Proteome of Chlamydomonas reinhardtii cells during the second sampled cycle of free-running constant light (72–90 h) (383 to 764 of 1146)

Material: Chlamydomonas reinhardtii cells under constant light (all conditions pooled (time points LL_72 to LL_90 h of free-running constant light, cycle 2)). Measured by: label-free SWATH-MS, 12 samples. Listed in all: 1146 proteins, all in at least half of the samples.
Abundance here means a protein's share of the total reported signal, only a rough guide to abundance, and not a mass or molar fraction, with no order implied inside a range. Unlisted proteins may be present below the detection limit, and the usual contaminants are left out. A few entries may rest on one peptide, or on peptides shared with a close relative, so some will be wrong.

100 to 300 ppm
Acetylglutamate kinase-like protein (AGK1)
Alanine--glyoxylate transaminase (AGT1)
Acetyl-CoA acyltransferase (ATO1)
ATP synthase epsilon chain, chloroplastic (atpE)
V-type proton ATPase subunit H (ATPvH)
Calmodulin (CAM1)
Chloroplast DnaJ-like protein (CDJ1)
Calcium-dependent protein kinase 1 (CDPK1)
Cysteine endopeptidase (CEP2)
RNA binding protein (CGL28)
PsbP C-terminal domain-containing protein (CGL30)
Uncharacterized protein (CGL63)
Uncharacterized protein (CGL78)
Uncharacterized protein (CHLRE_01g004450v5)
Dihydrolipoyl dehydrogenase (CHLRE_01g016514v5)
Iron-binding zinc finger CDGSH type domain-containing protein (CHLRE_01g050550v5)
Acetohydroxy-acid synthase small subunit (CHLRE_01g055453v5)
Uncharacterized protein (CHLRE_02g079400v5)
Transcriptional regulatory protein (CHLRE_02g097550v5)
DUF2470 domain-containing protein (CHLRE_02g098250v5)
Uncharacterized protein (CHLRE_02g114450v5)
Acyl-coa-binding protein (CHLRE_02g118850v5)
Phosphoenolpyruvate carboxykinase (ATP) (CHLRE_02g141400v5)
NmrA-like domain-containing protein (CHLRE_02g142146v5)
Alanine--tRNA ligase (CHLRE_02g143200v5)
Isocitrate dehydrogenase (CHLRE_02g143250v5)
Clp ATPase C-terminal domain-containing protein (CHLRE_02g143307v5)
NADH dehydrogenase [ubiquinone] iron-sulfur protein 4, mitochondrial (CHLRE_03g146247v5)
Ribosome-recycling factor, chloroplastic (CHLRE_03g156050v5)
CR057 protein (CHLRE_03g172300v5)
Proton pump-interactor 1 (CHLRE_03g194350v5)
Calmodulin (CHLRE_03g202950v5)
Peptidase M50 domain-containing protein (CHLRE_03g206929v5)
Elongation factor EF-3 (CHLRE_04g222700v5)
Uncharacterized protein (CHLRE_05g233305v5)
Uncharacterized protein (CHLRE_05g242858v5)
Rhodanese domain-containing protein (CHLRE_05g247450v5)
Uncharacterized protein (CHLRE_06g255100v5)
NAM-associated domain-containing protein (CHLRE_06g259100v5)
Uncharacterized protein (CHLRE_06g259450v5)
Threonyl-tRNA synthetase (CHLRE_06g273300v5)
DUF7605 domain-containing protein (CHLRE_06g278087v5)
Uncharacterized protein (CHLRE_06g278195v5)
Protein transport protein Sec61 subunit beta (CHLRE_07g318450v5)
Phosphoribosylformylglycinamidine cyclo-ligase (CHLRE_07g318750v5)
Fructose-1,6-bisphosphatase (CHLRE_07g338451v5)
Phosphoglycerate dehydrogenase (CHLRE_07g344550v5)
Uncharacterized protein (CHLRE_07g349350v5)
Nitrogen regulatory protein PII (CHLRE_07g357350v5)
bPH_2 domain-containing protein (CHLRE_08g358540v5)
Alpha-amylase (CHLRE_08g362450v5)
PsbP domain-containing protein (CHLRE_08g362900v5)
Uncharacterized protein (CHLRE_08g365692v5)
DFDF domain-containing protein (CHLRE_08g378000v5)
FAS1 domain-containing protein (CHLRE_09g394200v5)
FAD-binding FR-type domain-containing protein (CHLRE_09g401515v5)
Uncharacterized protein (CHLRE_09g402219v5)
SPX domain-containing protein (CHLRE_09g402775v5)
Uncharacterized protein (CHLRE_09g406600v5)
Protein-serine/threonine phosphatase (CHLRE_09g410600v5)
Uncharacterized protein (CHLRE_09g416800v5)
Uncharacterized protein (CHLRE_09g417200v5)
Prolyl-tRNA synthetase (CHLRE_10g429100v5)
PB1 domain-containing protein (CHLRE_10g430501v5)
Cyanobacterial aminoacyl-tRNA synthetase CAAD domain-containing protein (CHLRE_10g433950v5)
Maltose O-acetyltransferase (CHLRE_10g454150v5)
CR084 protein (CHLRE_10g458550v5)
Uncharacterized protein (CHLRE_11g467400v5)
SAP domain-containing protein (CHLRE_11g467576v5)
Uncharacterized protein (CHLRE_11g478800v5)
CoA carboxyltransferase N-terminal domain-containing protein (CHLRE_12g484000v5)
60S ribosomal protein L31 (CHLRE_12g489153v5)
Cathepsin X (CHLRE_12g498850v5)
AIR carboxylase (CHLRE_12g503300v5)
Golgi apparatus protein 1 (CHLRE_12g512000v5)
Dolichyl-diphosphooligosaccharide--protein glycosyltransferase subunit 1 (CHLRE_12g523300v5)
HP domain-containing protein (CHLRE_12g524400v5)
6-phosphogluconate dehydrogenase, decarboxylating (CHLRE_12g526800v5)
MI domain-containing protein (CHLRE_12g529950v5)
Uncharacterized protein (CHLRE_12g534450v5)
Uncharacterized protein (CHLRE_12g549350v5)
Thioredoxin h2 (CHLRE_12g554850v5)
Adenylate kinase (CHLRE_12g557600v5)
Programmed cell death protein 5 (CHLRE_12g557800v5)
RRM domain-containing protein (CHLRE_12g560300v5)
Obg-like ATPase 1 (CHLRE_13g562150v5)
VHS domain-containing protein (CHLRE_13g585100v5)
Uncharacterized protein (CHLRE_13g602450v5)
Pherophorin domain-containing protein (CHLRE_14g612633v5)
Thioredoxin domain-containing protein (CHLRE_14g624201v5)
UDP-3-O-acyl-N-acetylglucosamine deacetylase (CHLRE_16g653350v5)
K Homology domain-containing protein (CHLRE_16g672750v5)
Uncharacterized protein (CHLRE_16g687300v5)
Uncharacterized protein (CHLRE_16g695050v5)
Uncharacterized protein (CHLRE_16g696000v5)
Eukaryotic translation initiation factor 3 subunit L (CHLRE_17g697450v5)
DnaJ-like protein (CHLRE_17g701500v5)
Uncharacterized protein (CHLRE_17g712300v5)
Membrane insertase YidC/Oxa/ALB C-terminal domain-containing protein (CHLRE_17g729800v5)
Uncharacterized protein (CHLRE_17g741450v5)
ACT domain-containing protein (CHLRE_18g749447v5)
Phosphoribosylamine--glycine ligase (CHLRE_18g749497v5)
ATP-dependent Clp protease proteolytic subunit (CLPP4)
ATP-dependent Clp protease proteolytic subunit (CLPR3)
TPM domain-containing protein (CPLD31)
Uncharacterized protein (CPLD45)
DUF1499 domain-containing protein (CPLD48)
Chloroplast stem-loop-binding protein (CSP41a)
Eukaryotic translation initiation factor 3 subunit B (EIF3B)
Eukaryotic translation initiation factor 3 subunit H (EIF3H)
Eukaryotic translation initiation factor 3 subunit I (EIF3I)
Zygote-specific Zys3 like protein (EZY9)
Gamma carbonic anhydrase (Gclp1)
Glycine cleavage system H protein (GCSH)
Glycine cleavage system P protein (GCSP)
Guanosine nucleotide diphosphate dissociation inhibitor (GDIC1)
Glutaredoxin, CGFS type (GRX6)
Glutamate-1-semialdehyde 2,1-aminomutase (GSA)
Heterogeneous nuclear ribonucleoprotein (HNR1)
Heat shock protein 90C (HSP90C)
Chlorophyll a-b binding protein, chloroplastic (Lhca)
Chlorophyll a-b binding protein, chloroplastic (LhcI-3)
Superoxide dismutase (MSD2)
NADH:ubiquinone oxidoreductase 76 kDa subunit (NUOS1)
Cysteine synthase (OASTL4)
Phototropin (PHOT)
Plastid lipid associated protein (PLAP10)
Proteasome subunit alpha type (POA1)
NADPH-protochlorophyllide oxidoreductase (POR)
Plastid ribosomal protein L10 (PRPL10)
Plastid ribosomal protein L32 (PRPL32)
Plastid ribosomal protein S13 (PRPS13)
30S ribosomal protein S15 (PRPS15)
Plastid ribosomal protein S20 (PRPS20)
Photosystem II reaction center Psb28 protein (PSB28)
Photosystem II protein PSBR, chloroplastic (PSBR)
Cytochrome b-c1 complex subunit 7 (QCR7)
Complex III subunit 9 (QCR9)
Small rab-related GTPase (RABD1)
38 kDa ribosome-associated protein (Rap38)
Chloroplast RecA recombination protein (RECA)
Large ribosomal subunit protein uL16c (rpl16)
Ribosomal protein L37 (RPL37)
Acidic ribosomal protein P1 (RPP1)
SR protein factor (RSZ22)
Succinate--CoA ligase (SCLB1a)
Succinate dehydrogenase [ubiquinone] flavoprotein subunit, mitochondrial (SDH1)
Spermidine synthase (SPD1)
UDP-sulfoquinovose synthase (SQD1)
Glucose-1-phosphate adenylyltransferase (STA6)
Inositol phosphatase-like protein (THF1)
Peptidylprolyl isomerase (TIG1)
Mitochondrial inner membrane translocase (TIM9)
Thioredoxin h1 (TRXH)
Ubiquitin-activating enzyme E1 (UBA1)
Vasa intronic gene (VIG1)

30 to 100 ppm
ADP,ATP carrier protein (AAA1)
NAD(P)H dehydrogenase (quinone) (AGG3)
Triose phosphate translocator (APE2)
Small ARF-related GTPase (ARFA1A)
Chloroplast ATP synthase delta chain (ATPD)
Morphogenic-related protein (bolA)
Gamma carbonic anhydrase (CAG1)
Gamma carbonic anhydrase (CAG2)
CCT-theta (CCT8)
4a-hydroxytetrahydrobiopterin dehydratase (CGL31)
Uncharacterized protein (CGL76)
Histone H2A (ch2a-IV)
Mg protoporphyrin IX S-adenosyl methionine O-methyl transferase (CHLM)
Uncharacterized protein (CHLRE_01g000900v5)
DJ-1/PfpI domain-containing protein (CHLRE_01g004950v5)
CYTOSOL_AP domain-containing protein (CHLRE_01g007700v5)
RING-type domain-containing protein (CHLRE_01g007774v5)
Carboxypeptidase (CHLRE_01g011300v5)
Uncharacterized protein (CHLRE_01g013350v5)
Uncharacterized protein (CHLRE_01g013700v5)
Uncharacterized protein (CHLRE_01g014000v5)
Uncharacterized protein (CHLRE_01g016900v5)
Cytochrome P450 (CHLRE_01g027550v5)
Rhodanese domain-containing protein (CHLRE_01g028950v5)
3'(2'),5'-bisphosphate nucleotidase (CHLRE_01g030250v5)
Lipoyl-binding domain-containing protein (CHLRE_01g037850v5)
Selenoprotein F (CHLRE_01g038950v5)
Uncharacterized protein (CHLRE_01g049900v5)
Proton-translocating NAD(P)(+) transhydrogenase (CHLRE_01g054500v5)
Uncharacterized protein (CHLRE_02g075650v5)
Aspartate carbamoyltransferase (CHLRE_02g079700v5)
Uncharacterized protein (CHLRE_02g086600v5)
Peptidase S59 domain-containing protein (CHLRE_02g086887v5)
Thioredoxin domain-containing protein (CHLRE_02g093750v5)
Endoplasmic reticulum resident protein 29 C-terminal domain-containing protein (CHLRE_02g098800v5)
Uncharacterized protein (CHLRE_02g107150v5)
C2 domain-containing protein (CHLRE_02g110350v5)
Glycerol-3-phosphate acyltransferase, chloroplastic (CHLRE_02g143000v5)
Malate dehydrogenase (CHLRE_02g145800v5)
Arginyl-tRNA synthetase (CHLRE_03g143887v5)
Uncharacterized protein (CHLRE_03g146447v5)
AMMECR1 domain-containing protein (CHLRE_03g146687v5)
EF-hand domain-containing protein (CHLRE_03g150300v5)
CR008 protein (CHLRE_03g169900v5)
SAP domain-containing protein (CHLRE_03g176100v5)
TIP120 domain-containing protein (CHLRE_03g177053v5)
Methenyltetrahydrofolate cyclohydrolase (CHLRE_03g182450v5)
EF-hand domain-containing protein (CHLRE_03g184250v5)
Gal_mutarotas_2 domain-containing protein (CHLRE_03g190500v5)
Pyruvate dehydrogenase E1 component subunit beta (CHLRE_03g194200v5)
Uncharacterized protein (CHLRE_03g196900v5)
EF-hand domain-containing protein (CHLRE_03g197500v5)
Uncharacterized protein (CHLRE_04g221400v5)
GYF domain-containing protein (CHLRE_04g225350v5)
Peptidase_M11 domain-containing protein (CHLRE_05g232600v5)
Uncharacterized protein (CHLRE_05g232752v5)
Diadenosine tetraphosphate synthetase (CHLRE_05g233800v5)
Diaminopimelate epimerase (CHLRE_05g237400v5)
Eukaryotic translation initiation factor 3 subunit 7 (CHLRE_05g242300v5)
Thioredoxin domain-containing protein (CHLRE_05g243050v5)
Uncharacterized protein (CHLRE_05g244050v5)
Dynamin-related GTPase (CHLRE_05g245950v5)
Ribonucloprotein (CHLRE_06g249250v5)
Uncharacterized protein (CHLRE_06g249750v5)
WW domain-containing protein (CHLRE_06g250800v5)
Pyruvate carboxyltransferase domain-containing protein (CHLRE_06g258733v5)
Arogenate dehydratase (CHLRE_06g261800v5)
Peroxisomal biogenesis factor 11 (CHLRE_06g263300v5)
Eukaryotic translation initiation factor 3 subunit G (CHLRE_06g269450v5)
Protein kinase C binding protein (CHLRE_06g273000v5)
Apyrase (CHLRE_06g273500v5)
2-hydroxy-3-oxopropionate reductase (CHLRE_06g278148v5)
starch synthase (CHLRE_06g282000v5)
NAD(P)-bd_dom domain-containing protein (CHLRE_06g300700v5)
Anthranilate synthase (CHLRE_06g306601v5)
Negatively light-regulated protein (CHLRE_06g307200v5)
Eukaryotic translation initiation factor 3 30 kDa subunit (CHLRE_06g308850v5)
Coatomer subunit gamma (CHLRE_06g310750v5)
Glutamyl-tRNA synthetase (CHLRE_07g313700v5)
Uncharacterized protein (CHLRE_07g319950v5)
Alfin domain-containing protein (CHLRE_07g320950v5)
Uncharacterized protein (CHLRE_07g321800v5)
Glutaredoxin domain-containing protein (CHLRE_07g325600v5)
CaMKII_AD domain-containing protein (CHLRE_07g327350v5)
RRM domain-containing protein (CHLRE_07g330300v5)
PPDK_N domain-containing protein (CHLRE_07g332300v5)
Uncharacterized protein (CHLRE_07g333150v5)
WH1 domain-containing protein (CHLRE_07g339250v5)
Thioredoxin reductase (CHLRE_07g355600v5)
Uncharacterized protein (CHLRE_08g361850v5)
Uncharacterized protein (CHLRE_08g382800v5)
RNA-editing substrate-binding complex 6 protein domain-containing protein (CHLRE_09g386200v5)
BAR domain-containing protein (CHLRE_09g392500v5)
GTP_cyclohydro2 domain-containing protein (CHLRE_09g393900v5)
GYF domain-containing protein (CHLRE_09g396326v5)
Uncharacterized protein (CHLRE_09g396800v5)
GIP1_N domain-containing protein (CHLRE_09g397549v5)
Vacuolar protein sorting-associated protein 51 homolog (CHLRE_09g404650v5)
CTP synthase (CHLRE_09g406050v5)
cobW domain-containing protein (CHLRE_09g407016v5)
Uroporphyrinogen-III synthase (CHLRE_09g409100v5)
Alba domain-containing protein (CHLRE_09g409500v5)
ATP phosphoribosyltransferase (CHLRE_09g410650v5)
MI domain-containing protein (CHLRE_09g415800v5)
Rhodanese domain-containing protein (CHLRE_09g416850v5)
SAM domain-containing protein (CHLRE_10g419950v5)
Nuclear ribonucleoprotein (CHLRE_10g428200v5)
Probable M18 family aminopeptidase 2 (CHLRE_10g435300v5)
Transmembrane 9 superfamily member (CHLRE_10g439850v5)
Uncharacterized protein (CHLRE_10g439900v5)
HTH La-type RNA-binding domain-containing protein (CHLRE_10g441200v5)
Nop domain-containing protein (CHLRE_10g441400v5)
NAD(P)H dehydrogenase (quinone) (CHLRE_10g456050v5)
Uncharacterized protein (CHLRE_11g467640v5)
NUA/TPR/MLP1-2-like domain-containing protein (CHLRE_11g468356v5)
Alpha-dextrin endo-1,6-alpha-glucosidase (CHLRE_11g476650v5)
Uncharacterized protein (CHLRE_11g477100v5)
FAD-binding FR-type domain-containing protein (CHLRE_11g481126v5)
Uncharacterized protein (CHLRE_12g497850v5)
Uncharacterized protein (CHLRE_12g503450v5)
2-C-methyl-D-erythritol 2,4-cyclodiphosphate synthase (CHLRE_12g503550v5)
Uncharacterized protein (CHLRE_12g525150v5)
Nop domain-containing protein (CHLRE_12g525200v5)
eIF2B_5 domain-containing protein (CHLRE_12g531550v5)
Peptidylprolyl isomerase (CHLRE_12g534700v5)
RNA helicase (CHLRE_12g539100v5)
FAA_hydrolase domain-containing protein (CHLRE_12g549450v5)
PPIase cyclophilin-type domain-containing protein (CHLRE_12g561000v5)
Eukaryotic translation initiation factor 3 subunit A (CHLRE_13g564250v5)
Uncharacterized protein (CHLRE_13g573250v5)
ARS2 domain-containing protein (CHLRE_13g575900v5)
4-hydroxy-4-methyl-2-oxoglutarate aldolase (CHLRE_13g578150v5)
VWFA domain-containing protein (CHLRE_13g589450v5)
Inosine-5'-monophosphate dehydrogenase (CHLRE_14g614300v5)
Mitochondrial NADH:ubiquinone oxidoreductase 23 kDa subunit (CHLRE_14g617826v5)
Fe2OG dioxygenase domain-containing protein (CHLRE_14g626200v5)
GrpE protein homolog (CHLRE_14g632000v5)
PCI domain-containing protein (CHLRE_14g632775v5)
Uncharacterized protein (CHLRE_16g649350v5)
Uncharacterized protein (CHLRE_16g651500v5)
Eukaryotic translation initiation factor 3 subunit F (CHLRE_16g654500v5)
Suppressor of forked domain-containing protein (CHLRE_16g670300v5)
26S proteasome non-ATPase regulatory subunit 2 homolog (CHLRE_16g676197v5)
Adenylyl-sulfate kinase (CHLRE_16g677500v5)
Elongation factor P (CHLRE_16g691000v5)
Uncharacterized protein (CHLRE_17g696350v5)
Pre-mRNA-splicing factor SPF27 (CHLRE_17g697350v5)
Uncharacterized protein (CHLRE_17g707900v5)
Pyr_redox_2 domain-containing protein (CHLRE_17g712100v5)
Thioredoxin-dependent peroxiredoxin (CHLRE_17g715500v5)
CBM20 domain-containing protein (CHLRE_17g719900v5)
Uncharacterized protein (CHLRE_17g722750v5)
Glucosidase 2 subunit beta (CHLRE_17g725350v5)
TROVE domain-containing protein (CHLRE_17g726850v5)
RRM domain-containing protein (CHLRE_17g729150v5)
Proteasome subunit beta (CHLRE_26g756797v5)
ATP-dependent Clp protease proteolytic subunit (CLPR6)
Cytochrome c oxidase 11 kD subunit (COX5C)
Uncharacterized protein (CPLD18)
Coproporphyrinogen oxidase (Cpx1)
Peptidyl-prolyl cis-trans isomerase (CYN20-2)
Deflagellation inducible protein (DIP13)
Eukaryotic translation initiation factor 3 subunit K (EIF3K)
Obg-like ATPase 1 (FAP204)
Fructose-bisphosphate aldolase (FBA1)
Peptidylprolyl isomerase (FKB16-4)
Dynein light chain (FLA14)
Glutamyl-tRNA(Gln) amidotransferase subunit C, chloroplastic/mitochondrial (GATC)
Elongation factor Tu, chloroplastic (GBA1)
Glutamate--cysteine ligase (GSH1)
Hydroxypyruvate reductase (HPR1)
Isocitrate dehydrogenase, NAD-dependent (IDH1)
Importin subunit alpha (IPA1)
Inorganic diphosphatase (IPY3)
Low CO2 inducible gene (Lci2)
Light-harvesting complex stress-related protein 3.1, chloroplastic (LHCSR3.1)
GrpE protein homolog (MGE1)
NADH:ubiquinone oxidoreductase 17.8 kDa subunit (NUOB10)
Complex I-B22 (NUOB22)
Mitochondrial NADH:ubiquinone oxidoreductase 13 kDa subunit (NUOB4)
Mitochondrial NADH:ubiquinone oxidoreductase 16 kDa subunit (NUOP5)
NADH:ubiquinone oxidoreductase 13 kD-like subunit (NUOS6)
Outer dynein arm-docking complex subunit 1 (ODA3)
Hydroxymethylbilane synthase (PBGD1)
Proliferating cell nuclear antigen (PCN1)
Prohibitin (PHB1)
Prohibitin (PHB2)
20S proteasome alpha subunit G (POA7)
Protoporphyrinogen oxidase (Ppx1)
Protein arginine N-methyltransferase (PRMT2)
Plastid ribosomal protein L24 (PRPL24)
Plastid ribosomal protein L6 (PRPL6)
Plastid ribosomal protein S10 (PRPS10)
Plastid ribosomal protein S6 (PRPS6)
Glutaredoxin-dependent peroxiredoxin (PRX5)
Small rab-related GTPase (RABA1)
Small rab-related GTPase (RABB1)
Ribosomal protein L32 (RPL32)
Ribosomal protein L34 (RPL34)
Ribosomal protein S10 (RPS10)
40S ribosomal protein S12 (RPS12)
Ribosomal protein S15 (RPS15)
Ribosomal protein S17 (RPS17)
Small ribosomal subunit protein uS2c (rps2-1)
Putative ribosomal protein uS2-like (rps2-2)
40S ribosomal protein S21 (RPS21)
Ribosomal protein S23 (RPS23)
40S ribosomal protein S25 (RPS25)
26S proteasome regulatory subunit (RPT1)
Sar-type small GTPase (SAR1)
Succinate--CoA ligase (SCLA1)
Succinate dehydrogenase [ubiquinone] iron-sulfur subunit, mitochondrial (SDH2)
Septin-like protein (SEP1)
SF-assemblin (sfa)
Phospho-2-dehydro-3-deoxyheptonate aldolase (SHKA1)
Serine hydroxymethyltransferase (SHMT3)
Alpha-SNAP (SNAPA1)
UDP-glucose 4-epimerase (SNE6)
Iron-sulfur cluster assembly protein (SUFC)
Translation initiation protein (SUI1A)
Uncharacterized protein (TEF10a)
Rieske [2Fe-2S] protein (TEF5)
Thiamine thiazole synthase, chloroplastic (THI1)
Threonine synthase (THS1)
Ubiquitin-conjugating enzyme E2 (UBCX)
Uncharacterized lumenal polypeptide (ULP1)